## Methyltransferase like 7A1 (Tmt1a), Mus musculus

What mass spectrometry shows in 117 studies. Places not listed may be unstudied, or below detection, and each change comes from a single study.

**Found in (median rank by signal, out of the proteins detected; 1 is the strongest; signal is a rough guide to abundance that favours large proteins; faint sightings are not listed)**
- lung; #160 of 5000 (7 studies, 59 to 1200)
- kidney tubules; #230 of 6100 (2 studies, 220 to 240)
- intestinal epithelial cells; #330 of 7300 (1 study)
- gonadal adipose tissue; #380 of 6400 (1 study)
- alveolar type 2 cells; #320 of 3700 (1 study)
- gonadal white adipose tissue; #190 of 1000 (1 study)
- thoracic aorta; #520 of 7900 (1 study)
- subcutaneous white adipose tissue; #500 of 6100 (1 study)
- gonadal white adipocytes; #620 of 7600 (1 study)
- ear dermis; #410 of 2000 (1 study)
- large intestine; #800 of 7300 (1 study)
- adipose tissue; #760 of 6500 (1 study)
- pancreas; #840 of 7900 (1 study)
- MIN6 cells; #950 of 8300 (1 study)
- distal colon; #840 of 6000 (1 study)
- pancreatic islets; #910 of 7000 (2 studies, 380 to 1400)
- reprogrammed hepatocytes; #690 of 3800 (1 study)
- back skin dermis; #490 of 1900 (1 study)
- splenic red pulp macrophages; #970 of 6400 (1 study)
- stomach; #1000 of 7100 (1 study)
- forebrain; #1200 of 7600 (1 study)
- skeletal muscle fibers; #590 of 1800 (1 study)
- proximal colon; #1100 of 5900 (1 study)
- brain endothelial cells; #950 of 4300 (3 studies, 830 to 1100)
- peritoneal macrophages; #1200 of 6800 (1 study)
- blood myeloid cells; #1200 of 6000 (1 study)
- lacrimal gland; #640 of 1500 (1 study)
- sperm; #1100 of 4200 (3 studies, 150 to 2100)
- podocytes; #1000 of 3500 (1 study)
- mesangial cells; #1000 of 3500 (1 study)
- rectus femoris muscle; #960 of 2700 (1 study)
- astrocytes; #1500 of 6200 (1 study)
- colon; #1100 of 3200 (5 studies, 720 to 2000)
- quadriceps muscle; #1200 of 3700 (2 studies, 840 to 1600)
- liver sinusoidal endothelial cells; #1700 of 6500 (1 study)
- ileum; #1800 of 6100 (1 study)
- circle of Willis; #1400 of 4000 (1 study)
- microglia; #1700 of 5200 (3 studies, 1600 to 2600)
- glomerular endothelial cells; #1500 of 4000 (1 study)
- AML cells; #1800 of 5600 (1 study)
- blood basophils; #1400 of 3700 (1 study)
- kidney cortex; #1000 of 1800 (1 study)
- right ventricle; #1700 of 4900 (1 study)
- soleus muscle; #1600 of 3900 (2 studies, 1100 to 2000)
- heart; #1700 of 4800 (7 studies, 1600 to 2900)
- thymus; #2300 of 8000 (1 study)
- Hoxb8-derived macrophages; #1900 of 5100 (2 studies, 1500 to 2400)
- gastrocnemius muscle; #1900 of 4700 (2 studies, 1500 to 2300)
- lung neutrophils; #1700 of 4000 (2 studies, 540 to 2900)
- bone marrow monocytes; #1900 of 4100 (1 study)
- peritoneal exudate cells; #2000 of 4700 (1 study)
- peritoneal mast cells; #2000 of 4700 (1 study)
- triceps brachii muscle; #1300 of 2000 (1 study)
- B16 cells; #2300 of 5600 (1 study)
- lung fibroblasts; #2600 of 7100 (1 study)
- bone marrow-derived macrophages (Mus musculus with Mycobacterium avium); #1400 of 2100 (1 study)
- brain; #2600 of 6000 (7 studies, 1300 to 3800)
- muscle; #2000 of 3500 (1 study)
- hematopoietic progenitor cells; #2800 of 6600 (1 study)
- prefrontal cortex; #2800 of 6400 (1 study)
- retina; #2400 of 4600 (2 studies, 2100 to 2600)
- heart infarct border zone; #1900 of 2900 (1 study)
- hepatoma cells; #3400 of 8600 (1 study)
- cortico-hippocampal neurons; #2300 of 4000 (1 study)
- testis; #2600 of 4700 (2 studies, 1700 to 3500)
- liver endothelial cells; #2400 of 4100 (1 study)
- small intestine; #2700 of 5200 (1 study)
- dentate gyrus; #2600 of 4700 (1 study)
- preosteoclasts; #3000 of 5600 (1 study)
- bone marrow neutrophils; #2400 of 3400 (1 study)
- forepaw; #2400 of 3500 (1 study)
- hippocampus; #3300 of 6600 (3 studies, 2800 to 4200)
- bone marrow; #3600 of 7600 (2 studies, 3300 to 3800)
- hypothalamus; #3000 of 5500 (2 studies, 2400 to 3600)
- embryonic fibroblasts; #3600 of 6600 (2 studies, 2200 to 5000)
- CD4+ T cells; #3800 of 7100 (2 studies, 3100 to 4500)
- cerebral cortex; #3900 of 7000 (3 studies, 2200 to 4800)
- posterior presomitic mesoderm; #4100 of 7400 (1 study)
- striatum; #4300 of 7800 (1 study)
- spinal cord stem cell cultures; #3400 of 4900 (1 study)
- somites; #4300 of 7500 (1 study)
- anterior presomitic mesoderm; #4500 of 7500 (1 study)
- blood progenitor cells; #4900 of 8300 (1 study)
- fibroblasts; #5200 of 7900 (1 study)
- hippocampal neurons; #5200 of 8000 (1 study)

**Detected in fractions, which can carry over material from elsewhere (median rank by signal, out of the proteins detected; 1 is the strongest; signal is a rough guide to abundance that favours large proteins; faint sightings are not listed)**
- lung, integral membranes; #150 of 2200 (1 study)
- adipocytes, extracellular vesicles; #180 of 1800 (1 study)
- kidney, integral membranes; #240 of 1700 (1 study)
- lung, insoluble fraction; #280 of 2000 (1 study)
- kidney, extracted fraction; #370 of 2300 (1 study)
- lung, soluble fraction; #400 of 1900 (1 study)
- gonadal white adipocytes, culture medium; #830 of 6900 (1 study)
- liver, mitochondria; #400 of 1400 (1 study)
- tail tendon, soluble fraction; #730 of 2600 (1 study)
- mesothelial cells, membranes; #1400 of 6000 (1 study)

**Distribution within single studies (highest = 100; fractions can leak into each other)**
- lung 100, gonadal adipose tissue 31, subcutaneous white adipose tissue 22, kidney 21, down to bone marrow 2

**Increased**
- MYCi361 vs untreated, both activated — primary B cells from mouse lymph nodes — 3.3-fold (n=3)
- quizartinib (24 h) vs untreated — mouse Ba/F3 cells expressing FLT3-ITD with the insertion in the juxtamembrane domain — 3.8-fold (n=4)
- Atg16l1 knockout (tamoxifen) vs wild type (ethanol) — primary cortico-hippocampal neurons from Atg16l1flox:CAG-CreTmx mice cultured in vitro — 1.8-fold (n=3)

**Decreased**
- obese vs lean mice, ultracentrifugation-isolated AdEVs — adipocyte-derived extracellular vesicles from epididymal white adipose tissue of male C57BL/6J mice, isolated by ultracentrifugation — 1.6-fold (n=4)
- obese vs lean mice, SEC-isolated AdEVs — adipocyte-derived extracellular vesicles from epididymal white adipose tissue of male C57BL/6J mice, isolated by size-exclusion chromatography — 2.5-fold (n=4)
- activated vs naive — primary B cells from mouse lymph nodes — 5.9-fold (n=3)
- LPS and IL-4 (24 h) vs naive — CD19+ B cells sorted from lymph nodes of adult C57BL/6 mice — 1.7-fold (n=3)
- anti-CD40 (40 h) vs naive — B cells purified from lymph nodes of adult C57BL/6 mice — 2-fold (n=3)
- anti-CD40 + IL-4 (40 h) vs naive — B cells purified from lymph nodes of adult C57BL/6 mice — 3.6-fold (n=3)
- anti-IgM (40 h) vs naive — B cells purified from lymph nodes of adult C57BL/6 mice — quantified only in naive (n=3)
- anti-IgM + anti-CD40 (40 h) vs naive — B cells purified from lymph nodes of adult C57BL/6 mice — quantified only in naive (n=3); this study has 2 more such comparisons
- cold (6 °C) for 24 h vs thermoneutrality (30 °C) — crude mitochondrial fraction from brown adipose tissue of adult mice — 2.6-fold (n=3)
- cold (6 °C) for 3 days vs thermoneutrality (30 °C) — crude mitochondrial fraction from brown adipose tissue of adult mice — 2.8-fold (n=3)
- cold (6 °C) for 7 days vs thermoneutrality (30 °C) — crude mitochondrial fraction from brown adipose tissue of adult mice — 3.2-fold (n=3)
- 120 h vs 0 h — mouse embryonic stem cell-derived gastruloids — 2.3-fold (n=3)
- 96 h vs 0 h — mouse embryonic stem cell-derived gastruloids — 1.6-fold (n=3)
- unilateral ureteral obstruction vs sham operation — kidney of adult mice — 4.3-fold (n=5)
- bleomycin vs saline, in Vcan heterozygous mice — lung tissue of mice — 2.8-fold (n=3)
- treated vs untreated — proximal colon of mice — 1.7-fold (n=8)

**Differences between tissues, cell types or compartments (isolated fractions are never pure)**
- isolated brain endothelial cells vs full brain tissue — Mus musculus — 4-fold higher (n=4)
- abscess vs cortex, 4 days post infection — Mus musculus — 2.5-fold lower (n=3)
- lung vs liver — Mus musculus membranes — 8-fold higher (n=3)
- mesangial cells vs endothelial cells — Mus musculus — 1.8-fold higher (n=5)
- podocytes vs endothelial cells — Mus musculus — 1.7-fold higher (n=5)